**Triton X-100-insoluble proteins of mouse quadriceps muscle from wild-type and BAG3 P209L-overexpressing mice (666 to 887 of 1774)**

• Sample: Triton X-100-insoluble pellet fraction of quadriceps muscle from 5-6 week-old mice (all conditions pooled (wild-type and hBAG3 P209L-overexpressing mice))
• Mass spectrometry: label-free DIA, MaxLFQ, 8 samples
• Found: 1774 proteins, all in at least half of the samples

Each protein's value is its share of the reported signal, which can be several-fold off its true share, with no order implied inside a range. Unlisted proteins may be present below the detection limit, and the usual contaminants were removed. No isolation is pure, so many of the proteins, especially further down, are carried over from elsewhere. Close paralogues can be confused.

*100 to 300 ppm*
• Csnk1a1 – Casein kinase I isoform alpha [Q8BK63]; known location: cytoplasm and cytoskeleton

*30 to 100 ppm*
• 2310002L09Rik – RIKEN cDNA 2310002L09 gene [Q9D7L5]
• Abi3bp – ABI family member 3-binding protein [A0A338P6S8]
• Acad8 – Isobutyryl-CoA dehydrogenase, mitochondrial [Q9D7B6]; known location: mitochondrion
• Acads – Short-chain specific acyl-CoA dehydrogenase, mitochondrial [Q07417]; known location: mitochondrion
• Acadsb – Short/branched chain specific acyl-CoA dehydrogenase, mitochondrial [Q9DBL1]; known location: mitochondrion
• Acot13 – Acyl-coenzyme A thioesterase 13 [Q9CQR4]; known location: cytoplasm and cytosol
• Acp1 – Low molecular weight phosphotyrosine protein phosphatase [Q9D358]; known location: cytoplasm
• Actr1b – Beta-centractin [Q8R5C5]; known location: cytoplasm and cytoskeleton
• Actr2 – Actin-related protein 2 [P61161]; known location: cytoplasm and cytoskeleton
• Adsl – Adenylosuccinate lyase [P54822]
• Afg3l2 – Mitochondrial inner membrane m-AAA protease component AFG3L2 [Q8JZQ2]; known location: mitochondrion
• Ahsa1 – Activator of 90 kDa heat shock protein ATPase homolog 1 [Q8BK64]; known location: cytoplasm and cytosol
• Aimp2 – Aminoacyl tRNA synthase complex-interacting multifunctional protein 2 [Q8R010]; known location: cytoplasm and cytosol
• Aldh6a1 – Methylmalonate-semialdehyde/malonate-semialdehyde dehydrogenase [acylating], mitochondrial [Q9EQ20]; known location: mitochondrion
• Ankrd9 – Ankyrin repeat domain-containing protein 9 [Q8BH83]; known location: cytoplasmic vesicle and cytoplasm
• Anxa1 – Annexin A1 [P10107]; known location: nucleus and cytoplasm
• Anxa7 – Annexin A7 [Q07076]
• Apool – MICOS complex subunit Mic27 [Q78IK4]; known location: mitochondrion
• Aprt – Adenine phosphoribosyltransferase [P08030]; known location: cytoplasm
• Art3 – Ecto-ADP-ribosyltransferase 3 [Q8R2G4]; known location: cell membrane
• Asb12 – Ankyrin repeat and SOCS box protein 12 [Q9D738]
• Atad3a – ATPase family AAA domain-containing protein 3A [Q925I1]; known location: mitochondrion
• Atg101 – Autophagy-related protein 101 [Q9D8Z6]; known location: cytoplasm and preautophagosomal structure
• Bsg – Basigin [P18572]; known location: cell membrane and photoreceptor inner segment
• C3 – Complement C3 [P01027]; known location: secreted and cell surface
• Cacna2d1 – Voltage-dependent calcium channel subunit alpha-2/delta-1 [O08532]; known location: membrane and cell membrane
• Capn3 – Calpain-3 [Q64691]; known location: cytoplasm and nucleus
• Capns1 – Calpain small subunit 1 [O88456]; known location: cytoplasm and cell membrane
• Carnmt1 – Carnosine N-methyltransferase [Q80UY1]; known location: cytoplasm and cytosol
• Cbr4 – 3-oxoacyl-[acyl-carrier-protein] reductase [Q91VT4]; known location: mitochondrion
• Cct2 – T-complex protein 1 subunit beta [P80314]; known location: cytoplasm
• Cct8 – T-complex protein 1 subunit theta [P42932]; known location: cytoplasm and cytoskeleton
• Cd36 – Platelet glycoprotein 4 [Q08857]; known location: cell membrane and apical cell membrane
• Cdh13 – Cadherin-13 [Q9WTR5]; known location: cell membrane and cytoplasm
• Cenpv – Centromere protein V [Q9CXS4]; known location: chromosome and centromere
• Cma1 – Chymase [P21844]; known location: secreted and cytoplasmic granule
• Col14a1 – Collagen alpha-1(XIV) chain [Q80X19]; known location: secreted and extracellular space
• Col5a2 – Collagen alpha-2(V) chain [Q3U962]; known location: secreted and extracellular space
• Col6a6 – Collagen alpha-6(VI) chain [Q8C6K9]; known location: secreted and extracellular space
• Copa – Coatomer subunit alpha [Q8CIE6]; known location: cytoplasm and Golgi
• Cpt2 – Carnitine O-palmitoyltransferase 2, mitochondrial [P52825]; known location: mitochondrion
• Csnk1d – Casein kinase I isoform delta [Q9DC28]; known location: cytoplasm and nucleus
• Csnk2a1 – Casein kinase II subunit alpha [Q60737]; known location: nucleus
• Ctsd – Cathepsin D [P18242]; known location: lysosome and melanosome
• Cul5 – Cullin-5 [Q9D5V5]; known location: nucleus
• Cyb5r1 – NADH-cytochrome b5 reductase 1 [Q9DB73]; known location: membrane
• Dag1 – Dystroglycan 1 [Q62165]; known location: secreted and extracellular space
• Dcaf6 – DDB1- and CUL4-associated factor 6 [Q9DC22]; known location: nucleus
• Dcaf7 – DDB1- and CUL4-associated factor 7 [P61963]; known location: cytoplasm and nucleus
• Dctn2 – Dynactin subunit 2 [Q99KJ8]; known location: cytoplasm and cytoskeleton
• Ddb1 – DNA damage-binding protein 1 [Q3U1J4]; known location: cytoplasm and nucleus
• Ddo – D-aspartate oxidase [Q922Z0]; known location: peroxisome and cytoplasm
• Ddx21 – Nucleolar RNA helicase 2 [Q9JIK5]; known location: nucleus and nucleolus
• Ddx6 – Probable ATP-dependent RNA helicase DDX6 [P54823]; known location: cytoplasm and p-body
• Derl1 – Derlin-1 [Q99J56]; known location: endoplasmic reticulum
• Dhrs4 – Dehydrogenase/reductase SDR family member 4 [Q99LB2]; known location: peroxisome
• Dhrs7b – Dehydrogenase/reductase SDR family member 7B [Q99J47]; known location: endoplasmic reticulum
• Dnaja4 – DnaJ homolog subfamily A member 4 [Q9JMC3]; known location: membrane
• Dnajb11 – DnaJ homolog subfamily B member 11 [Q99KV1]; known location: endoplasmic reticulum
• Dnajb2 – DnaJ homolog subfamily B member 2 [Q9QYI5]; known location: cytoplasm and nucleus
• Dusp23 – Dual specificity protein phosphatase 23 [Q6NT99]; known location: cytoplasm and cytosol
• Dync1i2 – Cytoplasmic dynein 1 intermediate chain 2 [O88487]; known location: cytoplasm and cytoskeleton
• Dync1li1 – Cytoplasmic dynein 1 light intermediate chain 1 [Q8R1Q8]; known location: cytoplasm and chromosome
• Efhd2 – EF-hand domain-containing protein D2 [Q9D8Y0]; known location: membrane raft
• Ehd4 – EH domain-containing protein 4 [Q9EQP2]; known location: early endosome membrane and recycling endosome membrane
• Eif2s1 – Eukaryotic translation initiation factor 2 subunit 1 [Q6ZWX6]; known location: cytoplasm and stress granule
• Eif3a – Eukaryotic translation initiation factor 3 subunit A [P23116]; known location: cytoplasm and cytoskeleton
• Eif3b – Eukaryotic translation initiation factor 3 subunit B [Q8JZQ9]; known location: cytoplasm and stress granule
• Eif3c – Eukaryotic translation initiation factor 3 subunit C [Q8R1B4]; known location: cytoplasm
• Eif3k – Eukaryotic translation initiation factor 3 subunit K [Q9DBZ5]; known location: nucleus and cytoplasm
• Eif3l – Eukaryotic translation initiation factor 3 subunit L [Q8QZY1]; known location: cytoplasm
• Eif4a1 – Eukaryotic initiation factor 4A-I [P60843]; known location: cytoplasm and perinuclear region
• Eif4g1 – Eukaryotic translation initiation factor 4 gamma 1 [Q6NZJ6]; known location: cytoplasm and nucleus
• Elavl1 – ELAV-like protein 1 [P70372]; known location: cytoplasm and nucleus
• Epb41l2 – Band 4.1-like protein 2 [O70318]; known location: cytoplasm and cytoskeleton
• Epm2a – Laforin [Q9WUA5]; known location: cytoplasm and endoplasmic reticulum
• Farsa – Phenylalanine--tRNA ligase alpha subunit [Q8C0C7]; known location: cytoplasm
• Fbll1 – RNA 2'-O-methyltransferase FBLL1 [Q80WS3]; known location: nucleus and nucleolus
• Fbxw8 – F-box/WD repeat-containing protein 8 [Q8BIA4]; known location: cytoplasm and perinuclear region
• Fech – Ferrochelatase, mitochondrial [P22315]; known location: mitochondrion
• Fgb – Fibrinogen beta chain [Q8K0E8]; known location: secreted
• Filip1 – Filamin-A-interacting protein 1 [Q9CS72]; known location: cytoplasm and cytoskeleton
• Flii – Protein flightless-1 homolog [Q9JJ28]; known location: nucleus and cytoplasm
• Gnas – Guanine nucleotide-binding protein G(s) subunit alpha isoforms XLas [Q6R0H7]; known location: cell membrane and apical cell membrane
• Gpx1 – Glutathione peroxidase 1 [P11352]; known location: cytoplasm and mitochondrion
• Gstm2 – Glutathione S-transferase Mu 2 [P15626]; known location: cytoplasm
• Gstm5 – Glutathione S-transferase Mu 5 [P48774]; known location: cytoplasm
• Hax1 – HCLS1-associated protein X-1 [O35387]; known location: mitochondrion and endoplasmic reticulum
• Hdac1/Hdac2 – Histone deacetylase 1 [O09106]; known location: nucleus
• Hnrnpa0 – Heterogeneous nuclear ribonucleoprotein A0 [Q9CX86]; known location: nucleus
• Hnrnpab – Heterogeneous nuclear ribonucleoprotein A/B [Q99020]; known location: nucleus and cytoplasm
• Hnrnpul2 – Heterogeneous nuclear ribonucleoprotein U-like protein 2 [Q00PI9]; known location: nucleus
• Hsd17b10 – 3-hydroxyacyl-CoA dehydrogenase type-2 [O08756]; known location: mitochondrion
• Hspd1 – 60 kDa heat shock protein, mitochondrial [P63038]; known location: mitochondrion
• Htra2 – Serine protease HTRA2, mitochondrial [Q9JIY5]; known location: mitochondrion
• Ide – Insulin-degrading enzyme [Q9JHR7]; known location: cytoplasm and cytosol
• Ip6k3 – Inositol hexakisphosphate kinase 3 [Q8BWD2]; known location: cytoplasm
• Itih5 – Inter-alpha-trypsin inhibitor heavy chain H5 [Q8BJD1]; known location: secreted
• Kbtbd12 – Kelch repeat and BTB domain-containing protein 12 [Q9D618]
• Kcna7 – Potassium voltage-gated channel subfamily A member 7 [Q17ST2]; known location: membrane
• Klhl21 – Kelch-like protein 21 [Q3U410]; known location: cytoplasm and cytoskeleton
• Klhl24 – Kelch-like protein 24 [Q8BRG6]; known location: perikaryon and cell projection
• Klhl31 – Kelch-like protein 31 [Q8BWA5]
• Kpnb1 – Importin subunit beta-1 [P70168]; known location: cytoplasm and nucleus
• Lama4 – Laminin subunit alpha-4 [P97927]; known location: secreted and extracellular space
• Lars1 – Leucine--tRNA ligase, cytoplasmic [Q8BMJ2]; known location: cytoplasm
• Lasp1 – LIM and SH3 domain protein 1 [Q61792]; known location: cytoplasm and cell cortex
• Ldhb – L-lactate dehydrogenase B chain [P16125]; known location: cytoplasm and mitochondrion
• Lmcd1 – LIM and cysteine-rich domains protein 1 [Q8VEE1]; known location: cytoplasm and nucleus
• Lnpk – Endoplasmic reticulum junction formation protein lunapark [Q7TQ95]; known location: endoplasmic reticulum
• Lrrc14b – Leucine-rich repeat-containing protein 14B [Q3UJB3]
• Lrrc2 – Leucine-rich repeat-containing protein 2 [Q8VDB8]
• Map2k6 – Dual specificity mitogen-activated protein kinase kinase 6 [P70236]; known location: nucleus and cytoplasm
• Mapk14 – Mitogen-activated protein kinase 14 [P47811]; known location: cytoplasm and nucleus
• Matr3 – Matrin-3 [Q8K310]; known location: nucleus
• Mccc1 – Methylcrotonoyl-CoA carboxylase subunit alpha, mitochondrial [Q99MR8]; known location: mitochondrion
• Mccc2 – Methylcrotonoyl-CoA carboxylase beta chain, mitochondrial [Q3ULD5]; known location: mitochondrion
• Me1 – NADP-dependent malic enzyme [P06801]; known location: cytoplasm
• Mif – Macrophage migration inhibitory factor [P34884]; known location: secreted and cytoplasm
• Mlycd – Malonyl-CoA decarboxylase, mitochondrial [Q99J39]; known location: cytoplasm and mitochondrion
• Mrpl16 – Large ribosomal subunit protein uL16m [Q99N93]; known location: mitochondrion
• Msi2 – RNA-binding protein Musashi homolog 2 [Q920Q6]; known location: cytoplasm
• Mtarc2 – Mitochondrial amidoxime reducing component 2 [Q922Q1]; known location: mitochondrion and peroxisome
• Mtnd5 – NADH-ubiquinone oxidoreductase chain 5 [P03921]; known location: mitochondrion
• Myadm – Myeloid-associated differentiation marker [O35682]; known location: membrane
• Myh15 – Myosin, heavy chain 15 [E9Q264]
• Mylk4 – Myosin light chain kinase family member 4 [Q5SUV5]
• Myo15a – Unconventional myosin-XV [Q9QZZ4]; known location: cell projection and stereocilium
• Nap1l1 – Nucleosome assembly protein 1-like 1 [P28656]; known location: nucleus and cytoplasm
• Ndufa3 – NADH dehydrogenase [ubiquinone] 1 alpha subcomplex subunit 3 [Q9CQ91]; known location: mitochondrion
• Ndufb3 – NADH dehydrogenase [ubiquinone] 1 beta subcomplex subunit 3 [Q9CQZ6]; known location: mitochondrion
• Nek7 – Serine/threonine-protein kinase Nek7 [Q9ES74]; known location: nucleus and cytoplasm
• Neurl2 – Neuralized-like protein 2 [Q9D0S4]; known location: cytoplasm
• Nme1/Nme2 – Nucleoside diphosphate kinase A [P15532]; known location: cytoplasm and nucleus
• Nono – Non-POU domain-containing octamer-binding protein [Q99K48]; known location: nucleus and nucleolus
• Nop56 – Nucleolar protein 56 [Q9D6Z1]; known location: nucleus and nucleolus
• Opa3 – Optic atrophy 3 protein homolog [Q505D7]; known location: mitochondrion
• Osgep – tRNA N6-adenosine threonylcarbamoyltransferase [Q8BWU5]; known location: cytoplasm and nucleus
• Oxct1 – Succinyl-CoA:3-ketoacid coenzyme A transferase 1, mitochondrial [Q9D0K2]; known location: mitochondrion
• P4hb – Protein disulfide-isomerase [P09103]; known location: endoplasmic reticulum and melanosome
• Pc – Pyruvate carboxylase, mitochondrial [Q05920]; known location: mitochondrion
• Pcca – Propionyl-CoA carboxylase alpha chain, mitochondrial [Q91ZA3]; known location: mitochondrion
• Pccb – Propionyl-CoA carboxylase beta chain, mitochondrial [Q99MN9]; known location: mitochondrion
• Pdia3 – Protein disulfide-isomerase A3 [P27773]; known location: endoplasmic reticulum and melanosome
• Pfn2 – Profilin-2 [Q9JJV2]; known location: cytoplasm and cytoskeleton
• Pgp – Glycerol-3-phosphate phosphatase [Q8CHP8]
• Plg – Plasminogen [P20918]; known location: secreted
• Ppp1r3c – Protein phosphatase 1 regulatory subunit 3C [Q7TMB3]
• Ppp2cb/Ppp2ca – Serine/threonine-protein phosphatase 2A catalytic subunit beta isoform [P62715]; known location: cytoplasm and nucleus
• Ppp2r2a – Serine/threonine-protein phosphatase 2A 55 kDa regulatory subunit B alpha isoform [Q6P1F6]
• Ppp3cb – Serine/threonine-protein phosphatase 2B catalytic subunit beta isoform [P48453]; known location: cytoplasm
• Prdx5 – Peroxiredoxin-5, mitochondrial [P99029]; known location: mitochondrion and cytoplasm
• Preb – Guanine nucleotide-exchange factor SEC12 [Q9WUQ2]; known location: endoplasmic reticulum and nucleus
• Prg2 – Bone marrow proteoglycan [Q61878]; known location: secreted
• Prkab2 – 5'-AMP-activated protein kinase subunit beta-2 [Q6PAM0]
• Prob1 – Proline-rich basic protein 1 [A0A087WR45]
• Prpf19 – Pre-mRNA-processing factor 19 [Q99KP6]; known location: nucleus and nucleoplasm
• Prrc2c – Protein PRRC2C [Q3TLH4]; known location: cytoplasm and stress granule
• Psmc4 – 26S proteasome regulatory subunit 6B [P54775]; known location: cytoplasm and nucleus
• Psmd1 – 26S proteasome non-ATPase regulatory subunit 1 [Q3TXS7]
• Psmd13 – 26S proteasome non-ATPase regulatory subunit 13 [Q9WVJ2]
• Psmd4 – 26S proteasome non-ATPase regulatory subunit 4 [O35226]
• Ptp4a3 – Protein tyrosine phosphatase type IVA 3 [Q9D658]; known location: cell membrane and early endosome
• Qars1 – Glutamine--tRNA ligase [Q8BML9]; known location: cytoplasm and cytosol
• Rab10 – Ras-related protein Rab-10 [P61027]; known location: cytoplasmic vesicle membrane and Golgi
• Rbbp4/Rbbp7 – Histone-binding protein RBBP4 [Q60972]; known location: nucleus and chromosome
• Rbm14 – RNA-binding protein 14 [Q8C2Q3]; known location: nucleus and nucleolus
• Rdx – Radixin [P26043]; known location: cell membrane and cytoplasm
• Rex1bd – Required for excision 1-B domain-containing protein [Q9CYZ6]
• Rnh1 – Ribonuclease inhibitor [Q91VI7]; known location: cytoplasm and nucleus
• Rnps1 – RNA-binding protein with serine-rich domain 1 [Q99M28]; known location: nucleus and cytoplasm
• Rpl38 – Large ribosomal subunit protein eL38 [Q9JJI8]; known location: cytoplasm
• Rpl8 – Large ribosomal subunit protein uL2 [P62918]; known location: cytoplasm
• Rpn1 – Dolichyl-diphosphooligosaccharide--protein glycosyltransferase subunit 1 [Q91YQ5]; known location: endoplasmic reticulum
• Rpn2 – Dolichyl-diphosphooligosaccharide--protein glycosyltransferase subunit 2 [Q9DBG6]; known location: endoplasmic reticulum
• Rps12 – Small ribosomal subunit protein eS12 [P63323]; known location: nucleus and nucleolus
• Rps17 – Small ribosomal subunit protein eS17 [P63276]; known location: cytoplasm and nucleus
• Rps20 – Small ribosomal subunit protein uS10 [P60867]; known location: cytoplasm
• Rpsa – Small ribosomal subunit protein uS2 [P14206]; known location: cell membrane and cytoplasm
• RTRAF – RNA transcription, translation and transport factor protein [Q9CQE8]; known location: nucleus and cytoplasm
• Sdf2 – Stromal cell-derived factor 2 [Q9DCT5]; known location: secreted
• Serpina1e – Alpha-1-antitrypsin 1-5 [Q00898]; known location: secreted
• Serpinb1a – Leukocyte elastase inhibitor A [Q9D154]; known location: secreted and cytoplasm
• Sf3a1 – Splicing factor 3A subunit 1 [Q8K4Z5]; known location: nucleus
• Sfpq – Splicing factor, proline- and glutamine-rich [Q8VIJ6]; known location: nucleus and cytoplasm
• Sfxn3 – Sideroflexin-3 [Q91V61]; known location: mitochondrion
• Sh3glb1 – Endophilin-B1 [Q9JK48]; known location: cytoplasm and Golgi
• Skp1 – S-phase kinase-associated protein 1 [Q9WTX5]
• Slc16a3 – Monocarboxylate transporter 4 [P57787]; known location: cell membrane and basolateral cell membrane
• Slc25a13 – Electrogenic aspartate/glutamate antiporter SLC25A13, mitochondrial [Q9QXX4]; known location: mitochondrion
• Slc25a5 – ADP/ATP translocase 2 [P51881]; known location: mitochondrion and membrane
• Snrpd2 – Small nuclear ribonucleoprotein Sm D2 [P62317]; known location: cytoplasm and cytosol
• Sorbs1 – Sorbin and SH3 domain-containing protein 1 [Q62417]; known location: cell junction and adherens junction
• Sorbs2 – Sorbin and SH3 domain-containing protein 2 [Q3UTJ2]; known location: cytoplasm and perinuclear region
• Spta1 – Spectrin alpha chain, erythrocytic 1 [P08032]; known location: cytoplasm and cytoskeleton
• Srsf2 – Serine/arginine-rich splicing factor 2 [Q62093]; known location: nucleus and nucleoplasm
• Srsf6 – Serine/arginine-rich splicing factor 6 [Q3TWW8]; known location: nucleus
• Stim1 – Stromal interaction molecule 1 [P70302]; known location: cell membrane and endoplasmic reticulum
• Strn3 – Striatin-3 [Q9ERG2]; known location: cytoplasm and membrane
• Sun1 – SUN domain-containing protein 1 [Q9D666]; known location: nucleus and cytoplasmic vesicle
• Tars3 – Threonine--tRNA ligase 2, cytoplasmic [Q8BLY2]; known location: cytoplasm and nucleus
• Timm50 – Mitochondrial import inner membrane translocase subunit TIM50 [Q9D880]; known location: mitochondrion
• Tle5 – TLE family member 5 [P63002]; known location: nucleus
• Tmem11 – Transmembrane protein 11, mitochondrial [Q8BK08]; known location: mitochondrion
• Tmem43 – Transmembrane protein 43 [Q9DBS1]; known location: endoplasmic reticulum and nucleus
• Tor1aip1 – Torsin-1A-interacting protein 1 [Q921T2]; known location: nucleus
• Tpd52l2 – Tumor protein D54 [Q9CYZ2]
• Tpgs1 – Tubulin polyglutamylase complex subunit 1 [Q99MS8]; known location: cytoplasm and cytoskeleton
• Trafd1 – TRAF-type zinc finger domain-containing protein 1 [Q3UDK1]
• Trap1 – Heat shock protein 75 kDa, mitochondrial [Q9CQN1]; known location: mitochondrion
• Txn – Thioredoxin [P10639]; known location: nucleus and cytoplasm
• Uba1 – Ubiquitin-like modifier-activating enzyme 1 [Q02053]; known location: cytoplasm and mitochondrion
• Ube2l3 – Ubiquitin-conjugating enzyme E2 L3 [P68037]; known location: nucleus and cytoplasm
• Ube2n – Ubiquitin-conjugating enzyme E2 N [P61089]; known location: nucleus and cytoplasm
• Ube2v1 – Ubiquitin-conjugating enzyme E2 variant 1 [Q9CZY3]; known location: nucleus
• Upf1 – Regulator of nonsense transcripts 1 [Q9EPU0]; known location: cytoplasm and p-body
• Usp2 – Ubiquitin carboxyl-terminal hydrolase 2 [O88623]; known location: cytoplasm and perinuclear region
• Uxt – Protein UXT [Q9WTZ0]; known location: cytoplasm and nucleus
• Vps35 – Vacuolar protein sorting-associated protein 35 [Q9EQH3]; known location: cytoplasm and membrane
• Vtn – Vitronectin [P29788]; known location: secreted and extracellular space
• Ywhaz – 14-3-3 protein zeta/delta [P63101]; known location: cytoplasm and melanosome